# Prrt3 – Proline-rich transmembrane protein 3 in Rattus norvegicus [D3ZWQ0]

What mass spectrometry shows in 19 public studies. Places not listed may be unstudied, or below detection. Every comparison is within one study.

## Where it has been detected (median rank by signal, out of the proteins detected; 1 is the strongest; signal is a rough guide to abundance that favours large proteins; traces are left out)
frontal cortex — rank 1500 of 5800 (2 studies, 1300 to 1700)
brain — rank 1500 of 6100 (2 studies)
medial prefrontal cortex — rank 1600 of 4500 (1 study)
hippocampus — rank 1800 of 4400 (9 studies, middle half 1200 to 2000)
neocortex — rank 1500 of 3300 (1 study)
cerebral cortex — rank 1700 of 3900 (1 study)
visual cortex — rank 1300 of 1900 (1 study)
medial amygdala — rank 2200 of 4500 (1 study)
spinal cord — rank 3300 of 7100 (1 study)
cerebellar white matter — rank 2800 of 4900 (1 study)
cerebellum molecular layer — rank 2900 of 5100 (1 study)
neurointermediate lobe of pituitary — rank 5000 of 7800 (1 study)

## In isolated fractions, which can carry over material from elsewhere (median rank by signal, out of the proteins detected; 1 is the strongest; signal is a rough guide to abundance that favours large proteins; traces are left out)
frontal cortex, synaptosomes — rank 1200 of 6700 (1 study)